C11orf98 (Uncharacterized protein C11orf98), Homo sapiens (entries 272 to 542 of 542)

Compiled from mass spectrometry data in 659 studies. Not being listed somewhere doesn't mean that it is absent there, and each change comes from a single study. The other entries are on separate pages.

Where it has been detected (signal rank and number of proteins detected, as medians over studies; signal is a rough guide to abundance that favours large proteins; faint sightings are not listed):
* BT-474 cells	no. 3000 of 6100 (3 studies, 2600 to 3100)
* OECM-1 cells	no. 3200 of 6700 (1 study)
* Caco-2 cells (Homo sapiens with Severe acute respiratory syndrome coronavirus 2)	no. 2800 of 5100 (4 studies, 2200 to 3300)
* iPSC-derived endothelial cells	no. 3200 of 6700 (1 study)
* SK-HEP-1 cells	no. 2300 of 3600 (1 study)
* iPSC-derived neuronal cells	no. 3400 of 7600 (1 study)
* OE19 cells	no. 2200 of 3200 (1 study)
* Capan-2 cells	no. 2700 of 4900 (1 study)
* keratinocytes	no. 2500 of 4200 (3 studies, 2500 to 2600)
* lung tumor	no. 3300 of 6800 (2 studies, 3100 to 3400)
* U937 cells	no. 3300 of 6800 (2 studies, 2900 to 3600)
* SNU-C5 cells (Homo sapiens with Escherichia coli)	no. 3800 of 9100 (1 study)
* granulosa cells	no. 3000 of 5700 (1 study)
* peripheral blood mononuclear cells	no. 3200 of 6300 (2 studies, 2500 to 3900)
* pancreas	no. 2600 of 4100 (2 studies, 1300 to 3800)
* HaCaT cells (Homo sapiens with Human alphaherpesvirus 1)	no. 3100 of 5800 (1 study)
* A549-hACE2 cells	no. 3300 of 6700 (1 study)
* Calu-3 cells (Homo sapiens with Severe acute respiratory syndrome coronavirus 2)	no. 3500 of 7400 (3 studies, 2100 to 3800)
* A549-hACE2 cells (Homo sapiens with Severe acute respiratory syndrome coronavirus 2)	no. 3300 of 6700 (1 study)
* hepatocytes	no. 2900 of 5100 (3 studies, 2700 to 3500)
* aortic smooth muscle cells	no. 2900 of 5300 (1 study)
* ovarian clear cell carcinoma cells	no. 3200 of 6100 (1 study)
* SNU-C5 cells	no. 3600 of 8000 (1 study)
* LM2 cells	no. 3500 of 7400 (1 study)
* enteroids	no. 3300 of 6300 (1 study)
* TEX cells	no. 3400 of 6800 (1 study)
* CD34+ hematopoietic stem/progenitor cells	no. 3500 of 7000 (1 study)
* iPSC-derived astrocytes (Homo sapiens with JC polyomavirus)	no. 3600 of 7600 (1 study)
* NT2-D1 cells	no. 2900 of 4800 (1 study)
* THP-1 cells	no. 3300 of 6200 (6 studies, 1700 to 4200)
* pericytes (Homo sapiens with Severe acute respiratory syndrome coronavirus 2)	no. 3400 of 6500 (1 study)
* neuroblastoma cells	no. 2600 of 3800 (1 study)
* UT-7 cells	no. 3300 of 5900 (1 study)
* 1BR3-hTERT cells	no. 3700 of 7400 (1 study)
* Caco-2 cells	no. 3100 of 5200 (5 studies, 1600 to 4200)
* mammary xenograft tumor (Homo sapiens with Mus musculus)	no. 3900 of 8100 (1 study)
* CD4+ CAR-T cells	no. 3100 of 5100 (1 study)
* kidney organoids	no. 2800 of 4200 (1 study)
* cancer cell lines	no. 3600 of 6900 (2 studies, 3100 to 4100)
* stem cell-derived cerebral organoids	no. 3200 of 5600 (1 study)
* valve interstitial cells	no. 3800 of 7600 (1 study)
* fibroblasts (Homo sapiens with Human betaherpesvirus 5)	no. 3600 of 6900 (1 study)
* NCI-H929 cells	no. 4000 of 8500 (1 study)
* LGG275 astrocytoma cells	no. 3200 of 5300 (1 study)
* OCI-Ly1 cells	no. 3900 of 7900 (1 study)
* medulloblastoma	no. 4000 of 8200 (1 study)
* T24 cells	no. 3300 of 5700 (3 studies, 44 to 4000)
* esophagus	no. 3400 of 6000 (1 study)
* pericytes (Homo sapiens with Human immunodeficiency virus 1 with Severe acute respiratory syndrome coronavirus 2)	no. 3500 of 6500 (1 study)
* medulloblastoma tumor	no. 4000 of 8300 (1 study)
* glioblastoma cells	no. 3800 of 7200 (3 studies, 1800 to 4200)
* metastatic pancreatic ductal adenocarcinoma tumor	no. 3700 of 7000 (1 study)
* brain	no. 3500 of 6300 (1 study)
* breast	no. 3400 of 5900 (1 study)
* U1 cells (Homo sapiens with Human immunodeficiency virus 1)	no. 3600 of 6400 (1 study)
* A549 cells (Homo sapiens with Influenza B virus)	no. 3300 of 5300 (1 study)
* RCC4 cells	no. 3600 of 6300 (1 study)
* gingival fibroblasts (Homo sapiens with Human alphaherpesvirus 1)	no. 3300 of 5200 (1 study)
* A549 cells (Homo sapiens with Simian adenovirus Y25 with Severe acute respiratory syndrome coronavirus 2)	no. 3700 of 6400 (1 study)
* mesenchymal stem cells	no. 3800 of 6900 (2 studies, 3700 to 4000)
* JeKo-1 cells	no. 3500 of 5500 (1 study)
* pericytes	no. 3700 of 6500 (1 study)
* MDA-MB-231-LM2 cells	no. 3500 of 5600 (1 study)
* BT-549 cells	no. 3600 of 5900 (4 studies, 2100 to 4700)
* BT40 cells	no. 3200 of 4600 (1 study)
* pancreatic islets	no. 4000 of 6900 (1 study)
* germinal vesicle oocytes	no. 3700 of 6000 (1 study)
* bladder cancer cell lines	no. 3300 of 4900 (1 study)
* JJN-3 cells	no. 4400 of 8400 (1 study)
* HPAC cells	no. 3800 of 6100 (1 study)
* A549-ACE2 cells (Homo sapiens with Severe acute respiratory syndrome-related coronavirus)	no. 3700 of 5700 (1 study)
* ML-2 cells	no. 3800 of 5800 (1 study)
* iPSC-derived cardiac cells	no. 4100 of 6800 (1 study)
* memory T cells	no. 3700 of 5500 (1 study)
* KG-1 cells	no. 3900 of 6000 (1 study)
* cervical squamous cell carcinoma cells	no. 4000 of 6300 (1 study)
* HEL92.1.7 cells	no. 3800 of 5800 (1 study)
* iPSC-derived macrophages	no. 4800 of 9100 (1 study)
* GAMG cells	no. 4300 of 7400 (1 study)
* Ewing sarcoma cells	no. 4300 of 7300 (1 study)
* colorectal tumor	no. 4500 of 8000 (2 studies, 2900 to 6200)
* differentiated neural progenitor cells	no. 3900 of 5900 (1 study)
* peripheral blood leukemia cells	no. 3800 of 5500 (1 study)
* VCaP cells	no. 4100 of 6300 (2 studies, 3600 to 4600)
* Ishikawa cells	no. 4300 of 6800 (1 study)
* peripheral blood AML blasts	no. 3900 of 5500 (1 study)
* Huh7 cells (Homo sapiens with SARS coronavirus)	no. 4200 of 6500 (1 study)
* exocrine pancreas parenchyma	no. 4000 of 5900 (1 study)
* liver metastasis	no. 4500 of 7000 (1 study)
* Mono-Mac-6 cells	no. 4100 of 6000 (1 study)
* liver	no. 4400 of 6600 (2 studies, 4000 to 4800)
* proximal tubular epithelial cells	no. 4400 of 6400 (1 study)
* intestinal organoid monolayers (Homo sapiens with microbial community)	no. 4400 of 6300 (1 study)
* induced neurons	no. 4800 of 7600 (3 studies, 3500 to 4800)
* tumor	no. 4400 of 6200 (1 study)
* SaOS-2 cells	no. 4600 of 7000 (1 study)
* A-498 cells	no. 4800 of 7400 (1 study)
* iPSC-derived microglia	no. 4600 of 6700 (2 studies, 4400 to 4700)
* K029A cells	no. 4600 of 6600 (1 study)
* HFFF-TERT fibroblasts (Homo sapiens with Human betaherpesvirus 5)	no. 4900 of 7800 (1 study)
* cultured breast cell line	no. 4700 of 6900 (1 study)
* kidney tubulointerstitium	no. 4700 of 6800 (1 study)
* lentoid bodies	no. 5300 of 8700 (1 study)
* COR-L24 cells	no. 5400 of 8500 (1 study)

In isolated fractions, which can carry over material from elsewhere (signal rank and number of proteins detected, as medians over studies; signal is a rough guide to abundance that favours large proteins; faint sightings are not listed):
* Huh7 cells, polysomes (Homo sapiens with Dengue virus)	no. 160 of 880 (1 study)
* fibroblasts, ribosomes	no. 120 of 400 (1 study)
* MDA-MB-231 cells, perchloric acid-soluble fraction	no. 140 of 540 (1 study)
* Huh7 cells, polysomes (Homo sapiens with Poliovirus)	no. 200 of 990 (1 study)
* BEAS-2B cells, nucleus	no. 390 of 3600 (1 study)
* Huh7 cells, polysomes	no. 220 of 990 (1 study)
* iPSC-derived cardiac fibroblast matrix, decellularized extracellular matrix	no. 530 of 5700 (1 study)
* foreskin fibroblasts, nucleus	no. 480 of 4500 (1 study)
* Huh7 cells, polysomes (Homo sapiens with Zika virus)	no. 230 of 960 (1 study)
* U2OS cells, microtubule-enriched residue	no. 460 of 2800 (1 study)
* HEK293F cells, nucleus	no. 920 of 5100 (1 study)
* Huh7 cells, cytoplasm	no. 1000 of 5700 (1 study)
* H1299 cells, nuclear inclusions	no. 770 of 3300 (1 study)
* BEAS-2B cells, cytoplasm	no. 830 of 3800 (1 study)
* Huh7 cells, nucleus	no. 880 of 4200 (1 study)
* HEK293 cells, Sarkosyl-soluble fraction	no. 790 of 3300 (1 study)
* MDA-MB-231 cells, nucleus	no. 960 of 4600 (1 study)
* BLaER1 cells, chromatin	no. 1100 of 4800 (1 study)
* MDA-MB-231 cells, cytosol	no. 1100 of 4200 (1 study)
* A549 cells, early endosomes (Homo sapiens with Influenza A virus)	no. 1600 of 7400 (1 study)
* naive pluripotent stem cells, chromatin	no. 1500 of 5600 (1 study)
* HEK293F cells, cytoplasm	no. 1600 of 5700 (1 study)
* K562 cells, NP-40-soluble fraction	no. 1600 of 5400 (1 study)
* IMR-90 cells, insoluble fraction	no. 2100 of 7300 (1 study)

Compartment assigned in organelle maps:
* nucleus	NCI-H1568 cells, NCI-H1975 cells, NCI-H2009 cells, NCI-H727 cells
* nucleolus	HEK293 cells

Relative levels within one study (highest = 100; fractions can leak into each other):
* induced pluripotent stem cells 100, embryoid bodies 77, foreskin fibroblasts 39
* SD-1 cells 100, KG-1a cells 77, PLB-985 cells 77, Kasumi-1 cells 68, down to MM1 cells 19
* A375 cells 100, SH-4 cells 83, SK-MEL-3 cells 79, SK-MEL-1 cells 79, down to RPMI-7951 cells 32
* TT cells 100, SU.86.86 cells 78, KYSE-270 cells 72, COR-L24 cells 14
* induced pluripotent stem cells 100, HUVEC 26, iPSC-derived endothelial cells 24
* HLE cells 100, HLF cells 81, HuH-6 cells 76, PLC/PRF/5 cells 72, down to SNU-387 cells 23
* SW1990 cells 100, Panc 10.05 cells 73, AsPC-1 cells 51, MIA PaCa-2 cells 46, down to HPAC cells 27
* HLE cells 100, HLF cells 81, Huh-6 cells 76, PLC/PRF/5 cells 72, down to SNU-387 cells 23
* K562 cells 100, MOLM-16 cells 52, NOMO-1 cells 49
* fractions of HEK293T cells: microsomes 100, REEP5-positive ER membrane vesicles 47, whole 24
* fractions of HEK293T cells: microsomes 100, SEC61b-positive ER membrane vesicles 63, whole 38

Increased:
* NS1 G184R vs NS1 G184 virus (S103/I106 background) — human A549 cells — 1.7x (n=6)
* Barrett's esophagus vs normal esophagus — esophageal biopsies from humans — 2.1x (n=5)
* 50 µM mitragynine (24 h) vs DMSO vehicle — human HT-29 colorectal adenocarcinoma cells — 1.8x (n=5)
* iPSC 201B7 vs parental dermal fibroblasts — human induced pluripotent stem cells 201B7 vs human dermal fibroblasts HDF1388 in culture — 3.1x (n=3)
* chronic BRAF-inhibitor resistant vs parental, both DMSO-treated — human K029A melanoma cells — 1.4x (n=3)
* lung tumor vs normal tumor-adjacent tissue — lung tissue of non-small cell lung cancer patients — 2.2x (n=25)
* 10 µM TBBPA vs DMSO (8 days) — in vitro differentiated human SGBS adipocytes — 2.1x (n=4)
* 10 µM TCBPA vs DMSO (8 days) — in vitro differentiated human SGBS adipocytes — 1.6x (n=4)
* TBXT-inhibiting DARPin D4 vs control DARPin E3_5, both with non-targeting sgRNA — human UM-Chor1 chordoma cells expressing Cas9 — 2.4x (n=3)
* TBXT-inhibiting DARPin D4 vs control DARPin E3_5, both with IGFBP3 knockout — human UM-Chor1 chordoma cells expressing Cas9 — 1.9x (n=3)

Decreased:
* 22Rv1 prostate cancer cells vs benign RWPE-1 cells, both in MEM — human 22Rv1 prostate cancer cells vs human RWPE-1 benign prostate epithelial cells — 1.7x (n=3)
* riboflavin-deficient vs 1 µM riboflavin medium, 144 h — human A375 melanoma cells — 1.5x (n=5)
* PR8 wild-type influenza A virus infection vs mock — human A549 cells — 2.3x (n=6)
* PR8 virus with NS1 F103/M106 infection vs mock — human A549 cells — 1.7x (n=6)
* PRDX6 knockdown vs control siRNA — human A549 lung carcinoma cells — 2.1x (n=3)
* osteogenic induction for 14 days vs growth medium (day 0), mock control cells — human ASC/TERT1 adipose-derived mesenchymal stem cells carrying an empty vector — 1.8x (n=3)
* EBV infection (14 days) vs uninfected — primary B cells isolated from human peripheral blood and cultured — 1.3x (n=3)
* prototypic OROV BeAn infection vs mock — brain organoids derived from human induced pluripotent stem cells — 2.7x (n=3)
* novel reassortant OROV infection vs mock — brain organoids derived from human induced pluripotent stem cells — 2.6x (n=3)
* TWS119 (7 µmol/L) vs DMSO — chronically stimulated human primary CD8+ T cells expanded in culture — 2.3x (n=3)
* doxycycline-induced EWSR1-ERG knockdown vs untreated — human CHLA-25 Ewing sarcoma cells with doxycycline-inducible EWSR1-ERG shRNA — 1.9x (n=3)
* cortical organoids (IDMA medium) vs undifferentiated iPSCs — 10-week cortical organoids differentiated from human induced pluripotent stem cells vs human induced pluripotent stem cells (UCLiOO017-A-1 line) — 3.3x (n=3)
* FBL knockdown vs scrambled control, 96 h — cultured human cells — 1.3x (n=3)
* 14 days of differentiation (PBS) vs undifferentiated — human neural stem cells differentiated in culture for 14 days vs human neural stem cells in culture — 1.9x (n=3)
* rosiglitazone vs solvent control — adipocytes differentiated in culture from stromal vascular fraction cells of human subcutaneous adipose tissue — 1.6x (n=7)
* embryoid body differentiation vs undifferentiated stem cells — embryoid bodies differentiated from human H9 embryonic stem cells vs human H9 embryonic stem cells — 1.5x (n=3)
* embryoid body differentiation vs undifferentiated stem cells — embryoid bodies differentiated from human HS980 embryonic stem cells vs human HS980 embryonic stem cells — 1.4x (n=3)
* gefitinib-resistant HCC827/GR vs parental HCC827 — human HCC827 lung adenocarcinoma cells — 2.9x (n=3)
* hypoxia (1% O2, 1 week) vs normoxia (21% O2) — human HEK293 wild-type cells — 1.6x (n=3)
* CerS6-Flag transfection vs empty vector — human HEK293T cells — 1.6x (n=4)
* chronic heat stress 39 °C for 4 days vs 37 °C, wild type — human HEK293T cells — 1.6x (n=3)
* chronic heat stress 39 °C for 4 days vs 37 °C, Hsp90β knockout — human HEK293T cells — 2.1x (n=3)
* 14 days on 2D polystyrene vs day 0 — CD34-positive hematopoietic stem cells from mobilized peripheral blood of healthy donors, expanded in vitro — 2x (n=4)
* 14 days on 3D PDMS scaffolds vs day 0 — CD34-positive hematopoietic stem cells from mobilized peripheral blood of healthy donors, expanded in vitro — 3.1x (n=4)
* day 11 vs day 7 of culture — human hematopoietic stem cells cultured ex vivo — 1.8x (n=4)
* Torin2 (24 h) vs DMSO — human HMC3 microglial cells — 2x (n=3)
* SARS-CoV infection (24 h) vs mock — human Huh7 hepatoma cells — 1.7x (n=3)
* SARS-CoV infection (48 h) vs mock — human Huh7 hepatoma cells — 1.6x (n=3)
* day 7 vs day 0 of differentiation — human imBMEP-A immortalized bone marrow erythroid progenitor cells — 2x (n=8)
* induced hepatocytes vs iPSCs, both control — induced hepatocytes differentiated from human iPSCs in culture vs human induced pluripotent stem cells — 3x (n=5)
* day 2 vs day 0 of neuronal differentiation — H9 human embryonic stem cells differentiating into induced neurons by NGN2 induction — 1.8x (n=2)
* day 4 vs day 0 of neuronal differentiation — H9 human embryonic stem cells differentiating into induced neurons by NGN2 induction — 2x (n=2)
* day 6 vs day 0 of neuronal differentiation — H9 human embryonic stem cells differentiating into induced neurons by NGN2 induction — 1.7x (n=2)
* day 8 vs day 0 of neuronal differentiation — H9 human embryonic stem cells differentiating into induced neurons by NGN2 induction — 1.8x (n=2); this study has 2 more such comparisons
* day 7 of neuronal induction vs undifferentiated iPSCs — human iPSC-derived cells carrying doxycycline-inducible NGN2, cultured feeder-free — 3.9x (n=3)
* day 14 of neuronal induction vs undifferentiated iPSCs — human iPSC-derived cells carrying doxycycline-inducible NGN2, cultured feeder-free — 5.8x (n=3)
* iPSC-derived endothelial cells (day 21) vs undifferentiated iPSCs — human iPSC-derived endothelial cells vs human induced pluripotent stem cells — 4.1x (n=3)
* day 17 of differentiation vs day 0 — human induced pluripotent stem cells differentiated into keratinocytes in culture — 3.1x (n=5)
* day 3 of neuronal differentiation vs undifferentiated iPSCs — human KOLF2.1J iPSCs differentiated into neurons in culture — 1.6x (n=5)
* day 7 of neuronal differentiation vs undifferentiated iPSCs — human KOLF2.1J iPSCs differentiated into neurons in culture — 1.8x (n=5)
* day 10 of neuronal differentiation vs undifferentiated iPSCs — human KOLF2.1J iPSCs differentiated into neurons in culture — 2.5x (n=5)
* day 14 of neuronal differentiation vs undifferentiated iPSCs — human KOLF2.1J iPSCs differentiated into neurons in culture — 3.5x (n=5); this study has 2 more such comparisons
* HSV-1 (MOI 0.1, 5 days) vs mock infection — human iPSC-derived (KOLF2.1J) neurons differentiated for 21 days — 2.2x (n=3)
* HSV-1 (MOI 1, 5 days) vs mock infection — human iPSC-derived (KOLF2.1J) neurons differentiated for 21 days — 2.3x (n=3)
* apical-out suspension culture vs Matrigel culture, both in differentiation medium for 6 days — human jejunal enteroids derived from adult stem cells — 2.1x (n=4)
* day 15 of differentiation vs day 0, wild type — human LUHMES cells differentiated towards neurons in culture — 3.1x (n=3)
* STARD7 shRNA knockdown vs control shRNA — human MCF7 breast cancer cells — 2.1x (n=3)
* palbociclib (7 days) vs DMSO, in serum-containing medium — human MDA-MB-231 breast cancer cells — 2x (n=2)
* palbociclib (7 days) vs DMSO, serum-free medium for the last 24 h — human MDA-MB-231 breast cancer cells — 1.6x (n=3)
* M1 polarization (LPS + IFN-gamma) vs M2 polarization (IL-4 + IL-13) — in vitro polarized macrophages derived from blood monocytes of healthy donors — quantified only in M2 macrophages (n=3)
* compound T (48 h) vs DMSO — human NCI-H660 cells — 1.5x (n=3)
* day 21 neural stem cells vs day 0 iPSCs — 3D neural stem cell spheroids derived from human SBAD2 iPSCs by neural induction vs human SBAD2 induced pluripotent stem cells — 6.4x (n=5)
* PC3 prostate cancer cells vs benign RWPE-1 cells, both in MEM — human PC3 prostate cancer cells vs human RWPE-1 benign prostate epithelial cells — 2.2x (n=3)
* JNJ-64619178 plus indisulam (96 h) vs DMSO — human PSN1 pancreatic cancer cells — 1.5x (n=8)
* day 3 vs day 0 of neuronal induction, 2D culture — human ReNcell neural stem cells differentiated into neurons — 1.7x (n=2)
* day 8 vs day 0 of neuronal induction, 2D culture — human ReNcell neural stem cells differentiated into neurons — 2.3x (n=2)
* day 18 vs day 0 of neuronal induction, 2D culture — human ReNcell neural stem cells differentiated into neurons — 2.6x (n=2)
* day 3 vs day 0 of neuronal induction, 3D culture — human ReNcell neural stem cells differentiated into neurons — 1.6x (n=2); this study has 2 more such comparisons
* palbociclib 6 days vs 2 days — human RPE1 cells arrested in G1 with palbociclib — 1.3x (n=3)
* retinoic acid in 10% FBS for 6 days vs undifferentiated — human SH-SY5Y neuroblastoma cells — 1.8x (n=3)
* retinoic acid then retinoic acid plus TPA in 10% FBS for 6 days vs undifferentiated — human SH-SY5Y neuroblastoma cells — 1.8x (n=3)
* retinoic acid in 3% FBS for 6 days vs undifferentiated — human SH-SY5Y neuroblastoma cells — 2.6x (n=3)
* retinoic acid then retinoic acid plus TPA in 3% FBS for 6 days vs undifferentiated — human SH-SY5Y neuroblastoma cells — 2.1x (n=3)
* 8 days vs 0 min of differentiation — human pluripotent stem cells differentiating into cerebral organoids — 1.4x (n=4)
* hypoxia vs normoxia, both at pH 7.4 — human SW1222 colorectal cancer cells — 1.9x (n=3)
* Semliki Forest virus infection vs mock — human THP-1 cells — quantified only in mock (n=4)
* MVA infection (12 h) vs mock-infected (12 h) — PMA-differentiated human THP-1 macrophages — 1.3x (n=2)
* MVA infection with cytosine arabinoside (12 h) vs mock-infected (12 h) — PMA-differentiated human THP-1 macrophages — 1.3x (n=2)
* 2% DMSO vs N2B27 medium without DMSO — human naive pluripotent stem cells differentiated in 2D culture toward trophectoderm — 1.6x
* DON vs untreated — human U937 promonocytic cells — 1.4x (n=3)
* DON plus prostratin vs untreated — human U937 promonocytic cells — 1.4x (n=3)
* aging vs control — human WI-38 fibroblast cells — 2.5x

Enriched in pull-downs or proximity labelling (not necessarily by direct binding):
* HA-EDEM2 pull-down vs empty vector pull-down — anti-HA pull-downs from human A375 melanoma cells — 10x (n=3)
* HA-SARS-CoV-2 N pull-down vs control pull-down — anti-HA pull-downs from human A549 cells expressing HA-tagged viral proteins — 9x (n=4)
* V5-ATXN1 pull-down vs V5-EGFP pull-down, both after IFNα — anti-V5 pull-downs from human A549 cells expressing doxycycline-induced V5-tagged proteins — quantified only in ATXN1 IFN (n=2)
* mutant GFP-ELOF1 pull-down vs GFP alone, untreated — GFP pull-downs from chromatin-enriched fractions of human cells — quantified only in ELOF1 mutant (n=4)
* mutant GFP-ELOF1 pull-down vs GFP alone, after UV — GFP pull-downs from chromatin-enriched fractions of human cells — quantified only in ELOF1 mutant UV (n=4)
* 1 µM EdU vs no EdU — EdU-labelled chromatin pull-downs from human cultured cells — quantified only in 1 µM EdU (n=3)
* 50 µM EdU vs no EdU — EdU-labelled chromatin pull-downs from human cultured cells — quantified only in 50 µM EdU (n=3)
* LNA phosphorothioate SSO pull-down vs beads alone — streptavidin bead pull-downs from lysates of differentiated human KM571 muscle cells — quantified only in LNA SSO (n=3)
* 2'MOE phosphorothioate SSO pull-down vs beads alone — streptavidin bead pull-downs from lysates of differentiated human KM571 muscle cells — quantified only in 2'MOE SSO (n=3)
* tcDNA phosphorothioate SSO pull-down vs beads alone — streptavidin bead pull-downs from lysates of differentiated human KM571 muscle cells — quantified only in tcDNA SSO (n=3)
* tcDNA TSB-C1 pull-down vs beads alone — streptavidin bead pull-downs from lysates of differentiated human KM571 muscle cells — quantified only in tcDNA TSB-C1 (n=3)
* tcDNA TSB-T3 pull-down vs beads alone — streptavidin bead pull-downs from lysates of differentiated human KM571 muscle cells — quantified only in tcDNA TSB-T3 (n=3)
* BirA*-CAPAM pull-down vs BirA* alone — streptavidin BioID pull-downs from human HEK293 T-REx Flp-In cells — quantified only in CAPAM bait (n=3)
* RPN11-biotin pull-down vs untagged wild-type control, not crosslinked — streptavidin pull-downs from human HCT116 cells — 6.3x (n=2)
* wild-type FUBI-eS30-StHA pull-down vs HASt-GFP pull-down — StrepTactin pull-downs from human HEK293 Flp-In T-REx cells — quantified only in FUBI-eS30 WT (n=3)
* G73,74A FUBI-eS30-StHA pull-down vs HASt-GFP pull-down — StrepTactin pull-downs from human HEK293 Flp-In T-REx cells — quantified only in G73,74A mutant (n=3)
* wild-type HA-N-MYC pull-down vs control pull-down — anti-HA pull-downs from human HEK293 cells — 3.3x (n=2)
* KAT6A wild-type pull-down vs GFP alone — anti-FLAG pull-downs from human HEK293 cells stably expressing FLAG-HA-tagged proteins — quantified only in KAT6A wild-type (n=2)
* KAT6A WH1 KQ-AA mutant pull-down vs GFP alone — anti-FLAG pull-downs from human HEK293 cells stably expressing FLAG-HA-tagged proteins — quantified only in KAT6A WH1 mutant (n=3)
* AMP-Rlig1 pull-down vs bead control, menadione-treated cells — pull-downs with recombinant AMP-Rlig1 from lysates of human HEK293 Rlig1-knockout cells vs pull-downs with beads alone from lysates of human HEK293 Rlig1-knockout cells — 3.6x (n=3)
* K57A-Rlig1 pull-down vs bead control, menadione-treated cells — pull-downs with recombinant K57A-Rlig1 from lysates of human HEK293 Rlig1-knockout cells vs pull-downs with beads alone from lysates of human HEK293 Rlig1-knockout cells — 3.1x (n=3)
* CEP70 CC1-2 fragment pull-down vs RAF1 control pull-down — anti-FLAG pull-downs from human HEK293T cells transfected with N-terminal Strep-Flag-tagged constructs — 2.1x (n=6)
* EMC1-myc (Bpa variants) pull-down vs empty vector control — anti-myc pull-downs from human HEK293T cells — 4.4x (n=4)
* wild-type FUS-eGFP pull-down vs untargeted control pull-down — anti-GFP pull-downs from human iPSC-derived neurons — 4.6x (n=3)
* TRIM24 pull-down vs IgG — RIME pull-downs from human MCF-7 cells — quantified only in MCF-7 TRIM24 (n=4)
* ERα pull-down vs IgG, both DMSO-treated — RIME pull-downs from human MCF-7 cells — quantified only in ER DMSO (n=4)
* ERα pull-down vs IgG, both dTRIM24-treated — RIME pull-downs from human MCF-7 cells — quantified only in ER dTRIM24 (n=4)
* anti-BCOR pull-down vs rabbit IgG, DMSO-treated cells — RIME pull-downs from human OCI-Ly7 lymphoma cells — quantified only in BCOR DMSO (n=4)
* vA-202 lncRNA pull-down vs beads-only control — streptavidin bead pull-downs from human ovarian cancer epithelial cell lysate — quantified only in vA-202 RNA (n=3)
* Flag-VHL pull-down vs control pull-down — anti-FLAG pull-downs from human RCC4 cells — 2.3x (n=3)
* SMANTIS pulldown in NTC cells vs SMANTIS knockout cells — SMANTIS antisense-oligonucleotide pull-downs from UV-crosslinked human THP-1 monocytic cells — 3.8x (n=4)
* ARID1A antibody pull-down vs IgG control — anti-ARID1A co-immunoprecipitations from human UROtsa urothelial cells — 6x (n=3)

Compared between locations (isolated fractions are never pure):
* late vs early endosomes, infected without amphotericin B — Homo sapiens A549 cells — 2x lower (n=3)
* fibroblasts vs iPSCs — Homo sapiens — 2.4x lower (n=3)
* foreskin fibroblasts vs H9 embryonic stem cells — Homo sapiens — 1.6x lower (n=3)
* foreskin fibroblasts vs HS980 embryonic stem cells — Homo sapiens — 1.5x lower (n=3)
* nuclear vs cytoplasmic fraction, mock-infected — Homo sapiens foreskin fibroblasts — 30x higher (n=3)
* nuclear fraction vs cytoplasmic fraction — Homo sapiens HEK293F cells — 2.3x higher (n=4)
* microsomes vs cell lysate — human HEK293T cells expressing cleavable epitope-tagged REEP5 — 3.9x higher (n=3)
* microsomes vs cell lysate — human HEK293T cells expressing cleavable epitope-tagged SEC61b — 2.5x higher (n=3)
* HT-29 cells vs iPSCs — Homo sapiens — 1.3x higher (n=3)
* HUVECs vs iPSCs — Homo sapiens — 3.5x lower (n=3)
* hiPS cells vs HEK293 cells, both carrying inducible KRAB-dCas9 — Homo sapiens — 2.4x higher (n=3)
* MCF-7 vs HEK293 cells — Homo sapiens — 1.7x higher (n=3)
* nucleus vs cytosol — human neural stem cells — 1.5x lower (n=4)
* islets vs exocrine tissue, non-pregnant — Homo sapiens — 1.5x lower (n=6)
* SCC-25 cells vs HSC-6 cells — Homo sapiens — 1.8x lower (n=3)
* whole adipose tissue vs stromal vascular fraction — Homo sapiens — 2.1x lower (n=7)